== CCDC88C Protein Daple in Homo sapiens [Q9P219] ==

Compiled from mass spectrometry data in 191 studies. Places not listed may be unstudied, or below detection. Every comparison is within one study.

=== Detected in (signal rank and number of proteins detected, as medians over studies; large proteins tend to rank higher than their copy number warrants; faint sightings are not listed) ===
  HPAC cells	rank 170 of 6100 (1 study)
  OCI-Ly1 cells	rank 910 of 7900 (1 study)
  urothelial cells	rank 1300 of 7500 (1 study)
  urothelial cells (Homo sapiens with BK polyomavirus)	rank 1300 of 7500 (1 study)
  decidua	rank 700 of 1900 (1 study)
  MCF7 and T47D cells	rank 1400 of 7400 (1 study)
  KBM-7 cells	rank 1600 of 7500 (1 study)
  embryoid bodies	rank 1600 of 7200 (1 study)
  NCI-H929 cells	rank 2000 of 8500 (1 study)
  blood serum	rank 790 of 1300 (1 study)
  induced neurons	rank 1900 of 7800 (2 studies, 660 to 3200)
  honeycomb cyst airway	rank 1300 of 3500 (1 study)
  D283 Med cells	rank 2300 of 9600 (1 study)
  RC-K8 cells	rank 2100 of 7800 (1 study)
  small airway	rank 1300 of 2600 (1 study)
  monocytes	rank 1500 of 3400 (1 study)
  NB1 cells	rank 2400 of 8300 (2 studies, 580 to 4300)
  TEX cells	rank 2200 of 6800 (1 study)
  Merkel cell carcinoma xenograft tumor (Homo sapiens with Mus musculus)	rank 2800 of 11000 (1 study)
  Mast97 cells	rank 2600 of 8700 (1 study)
  renal proximal tubular epithelial cells	rank 2400 of 7500 (1 study)
  RCC4 cells	rank 2300 of 6300 (1 study)
  renal proximal tubular epithelial cells (Homo sapiens with BK polyomavirus)	rank 2500 of 7500 (1 study)
  SU.86.86 cells	rank 2600 of 7900 (1 study)
  nasal epithelium ALI culture	rank 1900 of 4300 (1 study)
  bronchial epithelial cells	rank 1800 of 3700 (1 study)
  OPM-2 cells	rank 2700 of 8100 (1 study)
  KM12L4a cells	rank 2300 of 5600 (1 study)
  nasal epithelium ALI culture (Homo sapiens with Severe acute respiratory syndrome coronavirus 2)	rank 2000 of 4300 (1 study)
  LS180 cells	rank 3300 of 11000 (1 study)
  blood platelets	rank 2000 of 4100 (1 study)
  peripheral blood mononuclear cells	rank 2500 of 6100 (2 studies)
  HEK293 Flp-In cells	rank 3000 of 8400 (1 study)
  LNCaP AI cells	rank 2700 of 6700 (1 study)
  MCF7 cells	rank 2600 of 6400 (9 studies, middle half 2100 to 4800)
  MDA-MB-468 cells	rank 3400 of 11000 (1 study)
  COR-L24 cells	rank 3000 of 8500 (1 study)
  Ramos cells	rank 2700 of 6600 (3 studies, 2100 to 2800)
  NALM-6 cells	rank 3000 of 8100 (1 study)
  JJN-3 cells	rank 3100 of 8400 (1 study)
  Kasumi-1 cells	rank 2400 of 5000 (2 studies, 1400 to 3400)
  HT-29 cells	rank 3100 of 8300 (2 studies, 1400 to 4900)
  BeWo b30 cells	rank 2200 of 4000 (1 study)
  RKO cells	rank 3000 of 7200 (2 studies, 1800 to 4100)
  tumor	rank 2900 of 6200 (1 study)
  mammary xenograft tumor (Homo sapiens with Mus musculus)	rank 3300 of 8100 (1 study)
  Ewing sarcoma cells	rank 3200 of 7300 (1 study)
  MOLT-4 cells	rank 2700 of 5000 (1 study)
  cultured cancer cells	rank 3500 of 8300 (1 study)
  HL-60 cells	rank 2900 of 5900 (1 study)
  GSC456 glioblastoma stem cells	rank 3200 of 7000 (1 study)
  patient-derived tumoroids	rank 3100 of 6600 (1 study)
  U937 cells	rank 3300 of 7300 (1 study)
  Hep3B2.1-7 cells	rank 3100 of 6600 (1 study)
  CD34+ hematopoietic stem/progenitor cells	rank 3200 of 7000 (1 study)
  iPSC-derived neural cells	rank 3600 of 8300 (1 study)
  MEL202 R625G-DEG cells	rank 3600 of 7900 (1 study)
  Hs 578T cells	rank 3000 of 5500 (1 study)
  K562 cells	rank 3600 of 8100 (5 studies, 1200 to 4600)
  esophagus	rank 3100 of 6000 (1 study)
  embryonic stem cells	rank 3900 of 9000 (3 studies, 2000 to 3900)
  KM12 cells	rank 3300 of 6700 (1 study)
  LP-1 cells	rank 3700 of 8100 (1 study)
  MAST109 cells	rank 3900 of 8700 (1 study)
  colorectal cancer organoids	rank 3300 of 6200 (1 study)
  medulloblastoma tumor	rank 3800 of 8300 (1 study)
  LS1034 cells	rank 3700 of 7900 (1 study)
  GP2d cells	rank 3500 of 6700 (1 study)
  bone marrow plasma cells	rank 3300 of 5900 (1 study)
  SNU-C5 cells (Homo sapiens with Escherichia coli)	rank 4100 of 9100 (1 study)
  SD-1 cells	rank 3300 of 5700 (1 study)
  1321N1 cells	rank 4500 of 11000 (1 study)
  SNU-C5 cells	rank 3900 of 8000 (1 study)
  KG-1 cells	rank 3400 of 6000 (1 study)
  Ishikawa cells	rank 3700 of 6800 (1 study)
  KG-1a cells	rank 3500 of 6000 (1 study)
  MDA-MB-231 cells	rank 4000 of 7900 (4 studies, 2600 to 5900)
  stem cell-derived cerebral organoids	rank 3400 of 5600 (1 study)
  SH-SY5Y cells	rank 4400 of 9400 (5 studies, 1800 to 6000)
  Huh7 cells	rank 4700 of 10000 (2 studies, 3600 to 5700)
  medulloblastoma	rank 4100 of 7700 (2 studies, 3800 to 4300)
  EOL-1 cells	rank 3500 of 5900 (1 study)
  hESC-derived organoids	rank 3900 of 7200 (1 study)
  Jurkat cells	rank 4100 of 7700 (5 studies, 1100 to 4400)
  BT-474 cells	rank 3500 of 5800 (4 studies, 3200 to 3900)
  NB4 cells	rank 3600 of 6000 (1 study)
  Mono-Mac-6 cells	rank 3700 of 6000 (1 study)
  HEK293 cells	rank 4300 of 8500 (6 studies, 3600 to 6000)
  EGI-1 cells	rank 3600 of 5800 (1 study)
  iPSC-derived astrocytes	rank 3500 of 5200 (1 study)
  colon organoids	rank 4200 of 7500 (1 study)
  T47D cells	rank 3300 of 4800 (1 study)
  prostate cancer cells	rank 4800 of 9600 (1 study)
  SNU-423 cells	rank 4000 of 6600 (1 study)
  intestinal organoid monolayers (Homo sapiens with microbial community)	rank 3900 of 6300 (1 study)
  SK-MEL-28 cells	rank 5100 of 11000 (1 study)
  AMO-1 cells	rank 3600 of 5300 (1 study)
  PLB-985 cells	rank 3800 of 5900 (1 study)
  PSN1 cells	rank 4700 of 8900 (1 study)
  naive T cells	rank 3700 of 5400 (1 study)
  HepG2 cells	rank 4400 of 7700 (5 studies, 4200 to 6000)
  neural stem cells	rank 4600 of 8400 (2 studies, 4500 to 4700)
  HAP1 cells	rank 4500 of 7900 (4 studies, 2000 to 6100)
  induced pluripotent stem cells	rank 4500 of 7800 (9 studies, middle half 3400 to 4700)
  AML cells	rank 3900 of 6000 (1 study)
  A549 cells (Homo sapiens with Influenza A virus)	rank 4700 of 8600 (1 study)
  EBC-1 cells	rank 4300 of 7100 (1 study)
  T-ALL cells	rank 4400 of 7500 (1 study)
  iPSC-derived neuronal cells	rank 4500 of 7600 (1 study)
  T-REx-293 cells	rank 4900 of 8900 (1 study)
  ovarian clear cell carcinoma cells	rank 4000 of 6100 (1 study)
  colon goblet cells	rank 4300 of 6800 (1 study)
  iPSC-derived neurons	rank 4500 of 7400 (2 studies, 4200 to 4900)
  HCT116 cells	rank 4500 of 7400 (5 studies, 2900 to 6000)
  KCNR cells	rank 5000 of 8700 (1 study)
  cortical organoids	rank 4200 of 6100 (1 study)
  N/TERT-1 keratinocytes	rank 4400 of 6900 (1 study)
  foreskin fibroblasts	rank 5100 of 9000 (1 study)
  iPSC-derived midbrain progenitor cells	rank 4400 of 6700 (1 study)
  dermal microvascular endothelial cells	rank 4300 of 6500 (1 study)
  endothelial colony forming cells	rank 4900 of 8300 (1 study)
  colon cancer cells	rank 4300 of 6100 (1 study)
  H1299 cells	rank 4700 of 7500 (2 studies, 4300 to 5200)
  lung	rank 5400 of 9800 (2 studies, 4700 to 6100)
  colorectal tumor	rank 5000 of 8000 (2 studies, 3100 to 6900)
  PANC-1 cells	rank 4900 of 7800 (1 study)
  Flp-In T-REx 293 cells	rank 5100 of 8300 (1 study)
  VCaP cells	rank 4700 of 7100 (1 study)
  THP-1 macrophages (Homo sapiens with Vaccinia virus)	rank 4800 of 7200 (1 study)
  lymphoma cell lines	rank 5400 of 9100 (1 study)
  SEM cells	rank 5100 of 8100 (1 study)
  cultured breast cell line	rank 4800 of 6900 (1 study)
  head and neck squamous cell carcinoma tumor	rank 5500 of 9200 (1 study)
  THP-1 macrophages	rank 4800 of 7100 (1 study)
  SW620 cells	rank 5200 of 7900 (1 study)
  iPSC-derived dopaminergic neurons	rank 5600 of 8800 (1 study)
  cardiac endothelial cells	rank 5500 of 8400 (1 study)
  HEK293T cells	rank 5700 of 8500 (5 studies, 4000 to 6200)
  HT-1080 cells	rank 5800 of 8900 (1 study)
  HUVEC	rank 6000 of 8900 (2 studies, 5900 to 6100)
  SW480 cells	rank 5800 of 8500 (2 studies, 5300 to 6300)
  lung endothelial cells	rank 5900 of 8500 (1 study)
  kidney endothelial cells	rank 5900 of 8500 (1 study)
  LNCaP cells	rank 6100 of 8800 (1 study)
  iPSC-derived cardiomyocytes	rank 7500 of 11000 (1 study)

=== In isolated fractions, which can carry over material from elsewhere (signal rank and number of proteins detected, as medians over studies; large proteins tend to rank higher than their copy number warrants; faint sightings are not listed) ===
  amniotic fluid, extracellular vesicles	rank 220 of 3400 (1 study)
  K562 cells, SMA-resistant membranes	rank 180 of 710 (1 study)
  C-33 A cells, cytoplasm	rank 500 of 2300 (1 study)
  plasma cells, cell surface	rank 740 of 3500 (1 study)

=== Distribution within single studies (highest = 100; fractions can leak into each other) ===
  bone cancer cell lines 100, haematopoietic and lymphoid cancer cell lines 86, endometrium cancer cell lines 74, pancreas cancer cell lines 74, down to central nervous system cancer cell lines 28
  HCC1187 cells 100, LCC2 cells 62, SK-BR-3 cells 50, HCC70 cells 43, down to HCC1569 cells 29
  SUM185PE cells 100, HCC1599 cells 62, MDA-MB-453 cells 31, MDA-MB-468 cells 29, down to HCC2157 cells 24
  induced pluripotent stem cells 100, embryoid bodies 84, foreskin fibroblasts 17
  induced pluripotent stem cells 100, HT-29 cells 69, RKO cells 52
  TALL-104 cells 100, TANOUE cells 91, A3 cells 83, CCRF-HSB-2 cells 78, down to ALL-PO cells 28
  COR-L24 cells 100, SU.86.86 cells 68, KYSE-270 cells 9, TT cells 2
  HPAC cells 100, SW1990 cells 4, Panc 10.05 cells 3, MIA PaCa-2 cells 1, down to AsPC-1 cells 1

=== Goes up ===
  doxycycline-induced EWSR1-FLI1 knockdown vs untreated [human A673 Ewing sarcoma cells with doxycycline-inducible EWSR1-FLI1 shRNA]: 1.6x (n=3)
  doxycycline-induced EWSR1-FLI1 knockdown vs untreated [human EW-7 Ewing sarcoma cells with doxycycline-inducible EWSR1-FLI1 shRNA]: 1.5x (n=3)
  iPSC 201B7 vs parental dermal fibroblasts [human induced pluripotent stem cells 201B7 vs human dermal fibroblasts HDF1388 in culture]: quantified only in iPSC (n=3)
  large cell neuroendocrine carcinoma vs adenocarcinoma [early-stage non-small cell lung cancer tumours]: 1.4x (n=10)
  long-term estrogen-deprived (LTED) vs parental, both serum-starved and unstimulated [human MCF7 breast cancer cells]: 2.1x (n=3)
  long-term estrogen-deprived (LTED) cells in their own estrogen-free medium vs parental cells in normal medium [human MCF7 breast cancer cells]: 1.6x (n=3)
  long-term estrogen deprivation vs parental regular medium [human MCF7 breast cancer cells]: 1.6x (n=3)
  doxycycline-induced EWSR1-FLI1 knockdown vs untreated [human MHH-ES-1 Ewing sarcoma cells with doxycycline-inducible EWSR1-FLI1 shRNA]: 2.2x (n=3)
  day 8 vs day 0 of neuronal induction, 2D culture [human ReNcell neural stem cells differentiated into neurons]: 2.1x (n=2)
  day 18 vs day 0 of neuronal induction, 2D culture [human ReNcell neural stem cells differentiated into neurons]: 2.2x (n=2)
  day 18 vs day 0 of neuronal induction, 3D culture [human ReNcell neural stem cells differentiated into neurons]: 1.9x (n=2)
  MPP8 knockout vs non-targeting control [human SK-N-BE2 neuroblastoma cells expressing Cas9]: quantified only in MPP8 knockout (n=3)
  Sertoli cell only syndrome vs obstructive azoospermia with normal spermatogenesis [formalin-fixed paraffin-embedded testis biopsies from men with azoospermia]: 2.6x (n=9)

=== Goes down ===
  cortical organoids (IDMA medium) vs undifferentiated iPSCs [10-week cortical organoids differentiated from human induced pluripotent stem cells vs human induced pluripotent stem cells (UCLiOO017-A-1 line)]: 12x (n=3)
  polychromatophilic stage vs late basophilic stage [FACS-sorted erythroid cells from in vitro differentiation of human CD34+ hematopoietic stem and progenitor cells]: 11x (n=4)
  invasive carcinoma vs FOXJ1-negative epithelium [laser-microdissected epithelial cells from human fallopian tube lesions and high-grade serous carcinoma]: 2x (n=6)
  gefitinib-resistant HCC827/GR vs parental HCC827 [human HCC827 lung adenocarcinoma cells]: 1.8x (n=3)
  CB039 (24 h) vs DMSO [human HCT-116 colon cancer cells]: 1.8x (n=4)
  induced hepatocytes vs iPSCs, both control [induced hepatocytes differentiated from human iPSCs in culture vs human induced pluripotent stem cells]: quantified only in iPSC control (n=5)
  day 1 vs day 0 of neuronal differentiation [H9 human embryonic stem cells differentiating into induced neurons by NGN2 induction]: 1.9x (n=2)
  day 2 vs day 0 of neuronal differentiation [H9 human embryonic stem cells differentiating into induced neurons by NGN2 induction]: 2.7x (n=2)
  day 4 vs day 0 of neuronal differentiation [H9 human embryonic stem cells differentiating into induced neurons by NGN2 induction]: 2.7x (n=2)
  day 6 vs day 0 of neuronal differentiation [H9 human embryonic stem cells differentiating into induced neurons by NGN2 induction]: 2x (n=2); this study has 3 more such comparisons
  day 7 of neuronal induction vs undifferentiated iPSCs [human iPSC-derived cells carrying doxycycline-inducible NGN2, cultured feeder-free]: 3.2x (n=3)
  day 14 of neuronal induction vs undifferentiated iPSCs [human iPSC-derived cells carrying doxycycline-inducible NGN2, cultured feeder-free]: 2.5x (n=3)
  day 14 of neuronal differentiation vs undifferentiated iPSCs [human KOLF2.1J iPSCs differentiated into neurons in culture]: 1.6x (n=5)
  day 21 of neuronal differentiation vs undifferentiated iPSCs [human KOLF2.1J iPSCs differentiated into neurons in culture]: 2.3x (n=5)
  day 28 of neuronal differentiation vs undifferentiated iPSCs [human KOLF2.1J iPSCs differentiated into neurons in culture]: 3.1x (n=5)
  day 4 of differentiation vs day 0 iPSCs [human Ff-I01 iPSCs differentiated into hepatocyte-like cells in 2D culture]: 1.7x (n=2)
  day 7 of differentiation vs day 0 iPSCs [human Ff-I01 iPSCs differentiated into hepatocyte-like cells in 2D culture]: 1.5x (n=3)
  day 11 of differentiation vs day 0 iPSCs [human Ff-I01 iPSCs differentiated into hepatocyte-like cells in 2D culture]: 1.3x (n=3)
  hepatocellular carcinoma tumor vs adjacent non-tumor tissue [liver tissue from patients with hepatocellular carcinoma]: 4.9x (n=124)
  10 nM R1881 vs ethanol vehicle [human LNCaP cells grown in charcoal-stripped serum medium]: 2x (n=3)
  compound T (48 h) vs DMSO [human LNCaP cells]: 1.6x (n=3)
  STARD7 shRNA knockdown vs control shRNA [human MCF7 breast cancer cells]: 1.8x (n=3)
  DNMT3L knockout vs wild type [chromatin-enriched fraction of human H9 naive pluripotent stem cells]: 2.9x (n=3)
  doxycycline-induced CDS2 knockout vs DMSO vehicle [human OMM2.5 uveal melanoma cells expressing Cas9 with a doxycycline-inducible CDS2 sgRNA]: 1.3x (n=3)
  500 nM brequinar (7 days) vs DMSO [human PaTu-8902 pancreatic cancer cells]: 1.5x (n=3)
  5 uM brequinar (7 days) vs DMSO [human PaTu-8902 pancreatic cancer cells]: 1.6x (n=3)
  10-fold excess cysteine vs complete medium (24 h) [human SKBR3 cells]: 2x (n=3)

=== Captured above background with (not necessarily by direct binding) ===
  IL-23alpha co-IP vs empty vector, both UV-irradiated [co-immunoprecipitates from transfected human cells]: 3.4x (n=3)
  anti-CCT3 IP vs mock IgG IP, nuclear fraction [pull-downs from the nuclear fraction of DSP-crosslinked human HEK293-F cells]: quantified only in nucleus CCT3 (n=4)
  FLAG-GAPDH pull-down vs FLAG-GFP alone, both with wild-type HA-ISG15 [anti-FLAG pull-downs from human HEK293T cells co-expressing the ISG15 conjugation enzymes E1, E2 and E3]: 2.4x (n=3)
  PRICKLE2 miniTurboID vs miniTurboID alone [streptavidin pull-downs of biotinylated proteins from human HEK293 T-REx cells expressing miniTurboID-V5]: 2.9x (n=5)

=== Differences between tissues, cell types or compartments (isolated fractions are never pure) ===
  FOXJ1-positive vs FOXJ1-negative epithelium [laser-microdissected epithelial cells from human fallopian tube lesions and high-grade serous carcinoma]: 2.4x higher (n=25)
  fibroblasts vs iPSCs [Homo sapiens]: 5.8x lower (n=3)
  foreskin fibroblasts vs H9 embryonic stem cells [Homo sapiens]: 1.7x lower (n=3)
  foreskin fibroblasts vs HS980 embryonic stem cells [Homo sapiens]: 1.5x lower (n=3)
  HT-29 cells vs iPSCs [Homo sapiens]: 1.4x lower (n=3)
  neurites vs somata, wild-type ZNF804A [Homo sapiens iPSC-derived cortical neurons]: 1.7x higher (n=5)
  100,000 g pellet vs 10,000 g pellet [extracellular vesicles from conditioned medium of human Jurkat cells]: 2.2x lower (n=3)
  RKO cells vs iPSCs [Homo sapiens]: 1.9x lower (n=3)

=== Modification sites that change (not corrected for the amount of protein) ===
  K338 acetylation (Q9P219): MS-275 (3 µM, 24 h) vs untreated [human HAP1 cells]: 1.5x higher (n=3)
  K557 acetylation (Q9P219): KANSL2 knockout vs wild type [human JJN3 multiple myeloma cells]: 1.7x lower (n=4)
  S1023 phosphorylation (Q9P219): 30 min anti-IgM stimulation vs unstimulated, both with DMSO solvent [human BL-2 Burkitt lymphoma cells]: 1.8x higher (n=2)
  S1428 phosphorylation (Q9P219): 10% serum (10 min) vs untreated [human ML-1 cells]: 18x higher (n=4)
  S1510 phosphorylation (Q9P219): 10% serum (10 min) vs untreated [human BT-474 cells]: 3.2x higher (n=4)
  S1591 phosphorylation (Q9P219): 10% serum (10 min) vs untreated [human DLD-1 cells]: 2.2x lower (n=4)
  S1601 phosphorylation (Q9P219): 10% serum (10 min) vs untreated [human BT-474 cells]: 1.8x lower (n=4)
  S1778 phosphorylation (Q9P219): Prostetin (250 nM, 1 h) vs DMSO, both stimulated with bFGF [human D425 medulloblastoma cells]: 1.8x lower (n=3)
  S1778 phosphorylation (Q9P219): vvDD-IL2 vaccinia virus infection vs mock [human PANC-1 pancreatic carcinoma cells]: 1.3x higher (n=4)
  S1806 phosphorylation (Q9P219): 10% serum (10 min) vs untreated [human BT-474 cells]: 2x lower (n=4)
  S1806 phosphorylation (Q9P219): 10% serum (10 min) vs untreated [human ML-1 cells]: 1.8x lower (n=4)
  S1809 phosphorylation (Q9P219): 30 min anti-IgM stimulation vs unstimulated, both with DMSO solvent [human BL-2 Burkitt lymphoma cells]: 1.6x lower (n=2)
  S1825 phosphorylation (Q9P219): 30 min anti-IgM stimulation vs unstimulated, both with DMSO solvent [human BL-2 Burkitt lymphoma cells]: 1.8x lower (n=2)
  S1887 phosphorylation (Q9P219): 30 min anti-IgM stimulation vs unstimulated, both with DMSO solvent [human BL-2 Burkitt lymphoma cells]: 1.4x higher (n=2)
  S1887 phosphorylation (Q9P219): tamoxifen-resistant (TAMR) vs parental, both serum-starved and unstimulated [human MCF7 breast cancer cells]: 5.7x higher (n=3)
  S1887 phosphorylation (Q9P219): vvDD-IL2 vaccinia virus infection vs mock [human PANC-1 pancreatic carcinoma cells]: 1.4x lower (n=4)
  S1961 phosphorylation (Q9P219): 10% serum (10 min) vs untreated [human BT-474 cells]: 1.8x lower (n=4)
  S2003 phosphorylation (Q9P219): 30 min anti-IgM stimulation vs unstimulated, both with DMSO solvent [human BL-2 Burkitt lymphoma cells]: 2x higher (n=2)
  S227 phosphorylation (Q9P219): 10% serum (10 min) vs untreated [human cardiac myocytes (HCM) in culture]: 26x higher (n=4)
  S227 phosphorylation (Q9P219): MRTX1257 (24 h) vs DMSO [human NCI-H358 lung cancer cells]: 2.1x lower (n=4)
  S227 phosphorylation (Q9P219): activation for 6 h vs unstimulated [human Jurkat T cells]: 1.6x higher (n=3)
  S227 phosphorylation (Q9P219): cisplatin for 24 h vs untreated, V5 control cells [human OVCAR5 ovarian cancer cells]: 1.9x lower (n=4)
  S227 phosphorylation (Q9P219): cisplatin for 24 h vs untreated, V5-CT45 cells [human OVCAR5 ovarian cancer cells]: 2x lower (n=4)
  S452 phosphorylation (Q9P219): 10% serum (10 min) vs untreated [human DLD-1 cells]: 3.1x lower (n=4)
  T1315 phosphorylation (Q9P219): additional 10% serum (10 min) vs untreated [human SU-DHL-4 cells]: 21x lower (n=4)
  T1533 phosphorylation (Q9P219): 10% serum (10 min) vs untreated [human BT-474 cells]: 9.6x higher (n=4)
  T1622 phosphorylation (Q9P219): 8 days vs 0 min of differentiation [human pluripotent stem cells differentiating into cerebral organoids]: 1.6x lower (n=4)
  T1954 phosphorylation (Q9P219): 30 min anti-IgM stimulation vs unstimulated, both with DMSO solvent [human BL-2 Burkitt lymphoma cells]: 2.2x lower (n=2)